**GLNA (Glutamine synthetase), Salmo salar**

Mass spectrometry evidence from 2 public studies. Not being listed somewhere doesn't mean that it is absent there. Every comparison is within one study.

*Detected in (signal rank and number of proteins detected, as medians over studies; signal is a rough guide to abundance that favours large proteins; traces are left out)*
- optic tectum; #85 of 9400 (1 study)
- cerebellum; #140 of 9300 (1 study)
- medulla oblongata; #160 of 9100 (1 study)
- telencephalon; #220 of 9700 (1 study)
- skin mucus; #410 of 860 (1 study)
- pituitary gland; #1800 of 9400 (1 study)